## Rattus norvegicus Timmdc1 Complex I assembly factor TIMMDC1, mitochondrial

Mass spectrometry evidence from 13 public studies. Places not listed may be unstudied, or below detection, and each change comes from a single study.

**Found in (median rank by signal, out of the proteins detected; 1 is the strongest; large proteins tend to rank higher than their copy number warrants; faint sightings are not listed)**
- R28 cells — rank 1800 of 4200 (1 study)
- liver — rank 2900 of 5900 (2 studies, 2700 to 3200)
- heart — rank 3100 of 6400 (3 studies, 2800 to 3600)
- kidney tubules — rank 3600 of 5900 (1 study)
- cardiomyocytes — rank 3700 of 5500 (1 study)
- cultured neuronal cells — rank 4100 of 6300 (1 study)
- kidney — rank 4600 of 7600 (2 studies, 3700 to 5400)
- hippocampus — rank 5400 of 8500 (2 studies, 5400 to 5500)
- INS-1E cells — rank 6100 of 10000 (1 study)

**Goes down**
- Tbx18 transduction vs GFP transduction, in neonatal rat ventricular myocytes in culture: 1.5× (n=5)

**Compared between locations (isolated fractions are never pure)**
- membrane fraction vs total lysate, in Rattus norvegicus INS-1E cells: 1.8× higher (n=3)
- nucleus vs total lysate, in Rattus norvegicus INS-1E cells: 2.3× higher (n=3)